# GFP-ELOF1 versus GFP-alone pull-downs from chromatin of untreated human cells

ELOF1 is a small, conserved transcription elongation factor that binds RNA polymerase II (RNAPII) close to lysine K1268 of its largest subunit. During transcription-coupled repair, CSB binds RNAPII stalled at a DNA lesion, and the CRL4-CSA ubiquitin ligase then ubiquitylates K1268. Here, chromatin-enriched fractions from cultured human cells expressing GFP-tagged ELOF1 or GFP alone were solubilised with nuclease and captured on GFP-binding beads, without DNA damage.

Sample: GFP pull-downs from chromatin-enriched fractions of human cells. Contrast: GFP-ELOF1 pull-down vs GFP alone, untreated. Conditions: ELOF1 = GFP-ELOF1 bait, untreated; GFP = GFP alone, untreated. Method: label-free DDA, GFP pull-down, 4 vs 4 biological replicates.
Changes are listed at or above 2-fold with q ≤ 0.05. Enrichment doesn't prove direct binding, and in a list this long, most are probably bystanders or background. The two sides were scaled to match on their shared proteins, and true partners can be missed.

Of 688 proteins tested, 209 were enriched.

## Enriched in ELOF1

| Symbol | Name | Factor | Consistent replicates |
| --- | --- | --- | --- |
| POLR2B | DNA-directed RNA polymerase II subunit RPB2 | 33× | 4/4 |
| BRIX1 | Ribosome biogenesis protein BRX1 homolog | 26× | 4/4 |
| RPL26 | Large ribosomal subunit protein uL24 | 24× | 4/4 |
| POLR2A | DNA-directed RNA polymerase II subunit RPB1 | 23× | 4/4 |
| RPL23A | Large ribosomal subunit protein uL23 | 22× | 4/4 |
| RPL35 | Large ribosomal subunit protein uL29 | 22× | 4/4 |
| EIF4A3 | Eukaryotic initiation factor 4A-III | 21× | 4/4 |
| MRPS27 | Small ribosomal subunit protein mS27 | 21× | 4/4 |
| MACROH2A2 | Core histone macro-H2A.2 | 19× | 4/4 |
| POLR2E | DNA-directed RNA polymerases I, II, and III subunit RPABC1 | 19× | 4/4 |
| PTCD3 | Small ribosomal subunit protein mS39 | 18× | 4/4 |
| H1-0 | Histone H1.0 | 18× | 4/4 |
| RPL37A | Large ribosomal subunit protein eL43 | 18× | 4/4 |
| RPS24 | Small ribosomal subunit protein eS24 | 17× | 4/4 |
| PELP1 | Proline-, glutamic acid- and leucine-rich protein 1 | 17× | 4/4 |
| RPL32 | Large ribosomal subunit protein eL32 | 16× | 4/4 |
| RPS8 | Small ribosomal subunit protein eS8 | 16× | 4/4 |
| RPL5 | Large ribosomal subunit protein uL18 | 16× | 4/4 |
| MRPS31 | Small ribosomal subunit protein mS31 | 15× | 4/4 |
| BMS1 | Ribosome biogenesis protein BMS1 homolog | 15× | 4/4 |
| RPL27 | Large ribosomal subunit protein eL27 | 15× | 4/4 |
| RPL18A | Large ribosomal subunit protein eL20 | 15× | 4/4 |
| TEX10 | Testis-expressed protein 10 | 15× | 4/4 |
| DAP3 | Small ribosomal subunit protein mS29 | 15× | 4/4 |
| UBTF | Nucleolar transcription factor 1 | 15× | 4/4 |
| H1-4/H1-3 | Histone H1.4 | 14× | 4/4 |
| H3-7 | Histone H3-7 | 14× | 4/4 |
| WDR36 | WD repeat-containing protein 36 | 14× | 4/4 |
| NAT10 | RNA cytidine acetyltransferase | 14× | 4/4 |
| RPL22 | Large ribosomal subunit protein eL22 | 14× | 3/3 |
| MRPS5 | Small ribosomal subunit protein uS5m | 14× | 4/4 |
| RPL10A | Large ribosomal subunit protein uL1 | 14× | 4/4 |
| RPS9 | Small ribosomal subunit protein uS4 | 14× | 4/4 |
| RPL36 | Large ribosomal subunit protein eL36 | 13× | 4/4 |
| RPL14 | Large ribosomal subunit protein eL14 | 13× | 4/4 |
| PES1 | Pescadillo homolog | 13× | 4/4 |
| RPS6 | Small ribosomal subunit protein eS6 | 13× | 4/4 |
| MRPS23 | Small ribosomal subunit protein mS23 | 13× | 4/4 |
| RPL4 | Large ribosomal subunit protein uL4 | 12× | 4/4 |
| ACIN1 | Apoptotic chromatin condensation inducer in the nucleus | 12× | 4/4 |
| RPL13A | Large ribosomal subunit protein uL13 | 11× | 4/4 |
| H4C1 | Histone H4 | 11× | 4/4 |
| BOP1 | Ribosome biogenesis protein BOP1 | 11× | 4/4 |
| RPL19 | Large ribosomal subunit protein eL19 | 11× | 4/4 |
| MRPS34 | Small ribosomal subunit protein mS34 | 11× | 4/4 |
| RSL1D1 | Ribosomal L1 domain-containing protein 1 | 11× | 4/4 |
| RPL7A | Large ribosomal subunit protein eL8 | 11× | 4/4 |
| MRTO4 | mRNA turnover protein 4 homolog | 11× | 4/4 |
| RPL21 | Large ribosomal subunit protein eL21 | 11× | 4/4 |
| PNN | Pinin | 11× | 4/4 |
| RPLP2 | Large ribosomal subunit protein P2 | 11× | 4/4 |
| MRPS22 | Small ribosomal subunit protein mS22 | 11× | 4/4 |
| HEATR1 | HEAT repeat-containing protein 1 | 11× | 4/4 |
| RPL12 | Large ribosomal subunit protein uL11 | 10× | 4/4 |
| RPL13 | Large ribosomal subunit protein eL13 | 10× | 4/4 |
| MACROH2A1 | Core histone macro-H2A.1 | 9.9× | 4/4 |
| H2BC4 | Histone H2B type 1-C/E/F/G/I | 9.8× | 4/4 |
| MAGOHB | Protein mago nashi homolog 2 | 9.5× | 4/4 |
| RPL27A | Large ribosomal subunit protein uL15 | 9.3× | 4/4 |
| RPLP0 | Large ribosomal subunit protein uL10 | 9.3× | 4/4 |
| RPL18 | Large ribosomal subunit protein eL18 | 9.1× | 4/4 |
| RPS13 | Small ribosomal subunit protein uS15 | 8.9× | 4/4 |
| RPL8 | Large ribosomal subunit protein uL2 | 8.9× | 4/4 |
| RPS12 | Small ribosomal subunit protein eS12 | 8.9× | 4/4 |
| RPL7 | Large ribosomal subunit protein uL30 | 8.8× | 4/4 |
| RPL28 | Large ribosomal subunit protein eL28 | 8.7× | 4/4 |
| MRPS7 | Small ribosomal subunit protein uS7m | 8.7× | 4/4 |
| MRPS28 | Small ribosomal subunit protein bS1m | 8.6× | 4/4 |
| RPL6 | Large ribosomal subunit protein eL6 | 8.4× | 4/4 |
| RPL3 | Large ribosomal subunit protein uL3 | 8.2× | 4/4 |
| RNPS1 | RNA-binding protein with serine-rich domain 1 | 8× | 4/4 |
| RPL15 | Large ribosomal subunit protein eL15 | 8× | 4/4 |
| RPS15 | Small ribosomal subunit protein uS19 | 7.8× | 4/4 |
| BAZ1B | Tyrosine-protein kinase BAZ1B | 7.8× | 4/4 |
| RPL24 | Large ribosomal subunit protein eL24 | 7.6× | 4/4 |
| RPL34 | Large ribosomal subunit protein eL34 | 7.6× | 4/4 |
| RPS18 | Small ribosomal subunit protein uS13 | 7.4× | 4/4 |
| NOL9 | Polynucleotide 5'-hydroxyl-kinase NOL9 | 7.4× | 4/4 |
| H2AZ2/H2AZ1 | Histone H2A.V | 7.3× | 4/4 |
| SAP18 | Histone deacetylase complex subunit SAP18 | 7.3× | 4/4 |
| H2BC21 | Histone H2B type 2-E | 7.1× | 4/4 |
| YBX1 | Y-box-binding protein 1 | 7× | 4/4 |
| MRPS26 | Small ribosomal subunit protein mS26 | 7× | 4/4 |
| MRPS17 | Small ribosomal subunit protein uS17m | 6.8× | 4/4 |
| RPL10 | Large ribosomal subunit protein uL16 | 6.8× | 4/4 |
| LAS1L | Ribosomal biogenesis protein LAS1L | 6.8× | 4/4 |
| RPL29 | Large ribosomal subunit protein eL29 | 6.7× | 4/4 |
| SURF6 | Surfeit locus protein 6 | 6.7× | 4/4 |
| RPL31 | Large ribosomal subunit protein eL31 | 6.6× | 4/4 |
| RPS3 | Small ribosomal subunit protein uS3 | 6.4× | 4/4 |
| RPS19 | Small ribosomal subunit protein eS19 | 6.3× | 4/4 |
| THRAP3 | Thyroid hormone receptor-associated protein 3 | 6.2× | 4/4 |
| MRPS9 | Small ribosomal subunit protein uS9m | 6.2× | 4/4 |
| RPS10 | Small ribosomal subunit protein eS10 | 6.1× | 4/4 |
| RPL17 | Large ribosomal subunit protein uL22 | 6.1× | 4/4 |
| RPL9 | Large ribosomal subunit protein uL6 | 6× | 4/4 |
| RPS16 | Small ribosomal subunit protein uS9 | 5.9× | 4/4 |
| EBNA1BP2 | Probable rRNA-processing protein EBP2 | 5.8× | 4/4 |
| H3C15/H3C1/H3-4/… | Histone H3.2 | 5.7× | 4/4 |
| RPS5 | Small ribosomal subunit protein uS7 | 5.6× | 4/4 |
| H2AC14/H2AC12/H2AJ/… | Histone H2A type 1-J | 5.6× | 4/4 |
| SRSF7 | Serine/arginine-rich splicing factor 7 | 5.4× | 4/4 |
| NOLC1 | Nucleolar and coiled-body phosphoprotein 1 | 5.4× | 4/4 |
| RCL1 | RNA 3'-terminal phosphate cyclase-like protein | 5.4× | 4/4 |
| MRPL20 | Large ribosomal subunit protein bL20m | 5.2× | 4/4 |
| YTHDC1 | YTH domain-containing protein 1 | 5.1× | 4/4 |
| MRPS25 | Small ribosomal subunit protein mS25 | 5.1× | 4/4 |
| ERH | Enhancer of rudimentary homolog | 4.9× | 4/4 |
| RPS25 | Small ribosomal subunit protein eS25 | 4.9× | 4/4 |
| MRPL24 | Large ribosomal subunit protein uL24m | 4.9× | 4/4 |
| NOC4L | Nucleolar complex protein 4 homolog | 4.9× | 4/4 |
| MRPS35 | Small ribosomal subunit protein mS35 | 4.8× | 4/4 |
| SRSF9 | Serine/arginine-rich splicing factor 9 | 4.8× | 4/4 |
| CBX5 | Chromobox protein homolog 5 | 4.8× | 4/4 |
| RPL30 | Large ribosomal subunit protein eL30 | 4.7× | 4/4 |
| TRA2B | Transformer-2 protein homolog beta | 4.6× | 4/4 |
| WDR18 | WD repeat-containing protein 18 | 4.4× | 4/4 |
| SRRM1 | Serine/arginine repetitive matrix protein 1 | 4.4× | 4/4 |
| BCLAF1 | Bcl-2-associated transcription factor 1 | 4.3× | 4/4 |
| NOP56 | Nucleolar protein 56 | 4.2× | 4/4 |
| RPS20 | Small ribosomal subunit protein uS10 | 4.2× | 4/4 |
| MRPL13 | Large ribosomal subunit protein uL13m | 4.1× | 4/4 |
| MRPS33 | Small ribosomal subunit protein mS33 | 4.1× | 4/4 |
| SCAF1 | Splicing factor, arginine/serine-rich 19 | 4.1× | 4/4 |
| SRSF10 | Serine/arginine-rich splicing factor 10 | 4.1× | 4/4 |
| MRPL17 | Large ribosomal subunit protein bL17m | 4× | 4/4 |
| NOP58 | Nucleolar protein 58 | 3.8× | 4/4 |
| RPL35A | Large ribosomal subunit protein eL33 | 3.8× | 4/4 |
| RBM39 | RNA-binding protein 39 | 3.7× | 4/4 |
| MRPS6 | Small ribosomal subunit protein bS6m | 3.6× | 4/4 |
| RPS26/RPS26P11 | Small ribosomal subunit protein eS26 | 3.6× | 4/4 |
| FTSJ3 | pre-rRNA 2'-O-ribose RNA methyltransferase FTSJ3 | 3.6× | 4/4 |
| FBL | rRNA 2'-O-methyltransferase fibrillarin | 3.3× | 4/4 |
| WDR43 | WD repeat-containing protein 43 | 3.3× | 4/4 |
| SMARCA5 | SWI/SNF-related matrix-associated actin-dependent regulator of chromatin subfamily A member 5 | 3.3× | 4/4 |
| RPS14 | Small ribosomal subunit protein uS11 | 3.1× | 4/4 |
| DDB1 | DNA damage-binding protein 1 | 3.1× | 4/4 |
| CBX3 | Chromobox protein homolog 3 | 3× | 4/4 |
| RPS15A | Small ribosomal subunit protein uS8 | 3× | 4/4 |
| APOBEC3B | DNA dC->dU-editing enzyme APOBEC-3B | 2.9× | 4/4 |
| RPS2 | Small ribosomal subunit protein uS5 | 2.8× | 4/4 |
| MRPS15 | Small ribosomal subunit protein uS15m | 2.8× | 4/4 |
| RPS3A | Small ribosomal subunit protein eS1 | 2.7× | 4/4 |
| LUC7L2/FMC1 | Putative RNA-binding protein Luc7-like 2 | 2.7× | 4/4 |
| MRPL12 | Large ribosomal subunit protein bL12m | 2.6× | 4/4 |
| SRSF6 | Serine/arginine-rich splicing factor 6 | 2.5× | 4/4 |
| UTP3 | Something about silencing protein 10 | 2.5× | 4/4 |
| RRP12 | RRP12-like protein | 2.5× | 4/4 |
| RPL11 | Large ribosomal subunit protein uL5 | 2.5× | 4/4 |
| HNRNPC | Heterogeneous nuclear ribonucleoproteins C1/C2 | 2.5× | 4/4 |
| PNO1 | RNA-binding protein PNO1 | 2.4× | 2/2 |
| RPS4X | Small ribosomal subunit protein eS4, X isoform | 2.4× | 4/4 |
| NSD2 | Histone-lysine N-methyltransferase NSD2 | 2.3× | 3/3 |
| WIZ | Protein Wiz | 2.3× | 4/4 |
| UTP11 | Probable U3 small nucleolar RNA-associated protein 11 | 2.3× | 4/4 |
| RPSA | Small ribosomal subunit protein uS2 | 2.3× | 4/4 |
| DNMT3A | DNA (cytosine-5)-methyltransferase 3A | 2.2× | 4/4 |
| MRPL39 | Large ribosomal subunit protein mL39 | 2.2× | 4/4 |
| PHB1 | Prohibitin 1 | 2.2× | 4/4 |
| SRRM2 | Serine/arginine repetitive matrix protein 2 | 2.1× | 4/4 |
| HLA-A | HLA class I histocompatibility antigen, A alpha chain | 2.1× | 4/4 |
| POGZ | Pogo transposable element with ZNF domain | 2.1× | 4/4 |
| RPS27A/UBC | Ubiquitin-ribosomal protein eS31 fusion protein | 2× | 4/4 |
| RPL36AL | Ribosomal protein eL42-like | 2× | 4/4 |

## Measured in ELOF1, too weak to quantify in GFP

| Gene | Protein name | Replicates detected |
| --- | --- | --- |
| C5orf22 | UPF0489 protein C5orf22 | 4/4 |
| H1-2 | Histone H1.2 | 4/4 |
| RPL26L1 | Ribosomal protein uL24-like | 4/4 |
| SUPT6H | Transcription elongation factor SPT6 | 4/4 |
| CDC5L | Cell division cycle 5-like protein | 4/4 |
| RPL7L1 | Ribosomal protein uL30-like | 4/4 |
| SUPT16H | FACT complex subunit SPT16 | 4/4 |
| POLR2H | DNA-directed RNA polymerases I, II, and III subunit RPABC3 | 4/4 |
| MRPS10 | Small ribosomal subunit protein uS10m | 4/4 |
| POLR2C | DNA-directed RNA polymerase II subunit RPB3 | 4/4 |
| DNTTIP2 | Deoxynucleotidyltransferase terminal-interacting protein 2 | 4/4 |
| PWP2 | Periodic tryptophan protein 2 homolog | 4/4 |
| NOP2 | 28S rRNA (cytosine(4447)-C(5))-methyltransferase | 4/4 |
| POLR2L | DNA-directed RNA polymerases I, II, and III subunit RPABC5 | 4/4 |
| POLR2G | DNA-directed RNA polymerase II subunit RPB7 | 4/4 |
| UTP15 | U3 small nucleolar RNA-associated protein 15 homolog | 4/4 |
| NGDN | Neuroguidin | 4/4 |
| SNRPD2 | Small nuclear ribonucleoprotein Sm D2 | 4/4 |
| NOP14 | Nucleolar protein 14 | 4/4 |
| MRPS21 | Small ribosomal subunit protein bS21m | 4/4 |
| BYSL | Bystin | 4/4 |
| DCAF13 | DDB1- and CUL4-associated factor 13 | 4/4 |
| POLR2D | DNA-directed RNA polymerase II subunit RPB4 | 4/4 |
| MRPL23 | Large ribosomal subunit protein uL23m | 4/4 |
| NOL10 | Nucleolar protein 10 | 4/4 |
| UTP20 | Small subunit processome component 20 homolog | 4/4 |
| RRP9 | U3 small nucleolar RNA-interacting protein 2 | 4/4 |
| SNRNP70 | U1 small nuclear ribonucleoprotein 70 kDa | 4/4 |
| TSPYL2 | Testis-specific Y-encoded-like protein 2 | 4/4 |
| UTP6 | U3 small nucleolar RNA-associated protein 6 homolog | 4/4 |
| YBX3 | Y-box-binding protein 3 | 4/4 |
| MRPL28 | Large ribosomal subunit protein bL28m | 4/4 |
| EMG1 | Ribosomal RNA small subunit methyltransferase NEP1 | 4/4 |
| MRPL9 | Large ribosomal subunit protein bL9m | 4/4 |
| IMP3 | U3 small nucleolar ribonucleoprotein protein IMP3 | 4/4 |
| POLR2J3/POLR2J2/POLR2J | DNA-directed RNA polymerase II subunit RPB11-b2 | 4/4 |
| GAR1 | H/ACA ribonucleoprotein complex subunit 1 | 4/4 |
| MRPL38 | Large ribosomal subunit protein mL38 | 4/4 |
| HNRNPA1/HNRNPA1L2 | Heterogeneous nuclear ribonucleoprotein A1 | 4/4 |
| MRPS18A | Large ribosomal subunit protein mL66 | 4/4 |
| MRPL41 | Large ribosomal subunit protein mL41 | 4/4 |
| DDX54 | ATP-dependent RNA helicase DDX54 | 4/4 |
| CASC3 | Protein CASC3 | 4/4 |
| GANAB | Neutral alpha-glucosidase AB | 4/4 |
| ZNF532 | Zinc finger protein 532 | 4/4 |

Core RNAPII subunits (RPB1, RPB2, RPB3, RPABC1, RPABC3) come out strongly with ELOF1, together with the elongation factors SPT6 and FACT (SPT16). DDB1, a component of the CRL4-CSA ligase, is modestly enriched. Many cytosolic and mitochondrial ribosomal proteins and pre-rRNA processing factors are also enriched; such proteins often co-purify with nucleic-acid-associated baits and may not be direct partners.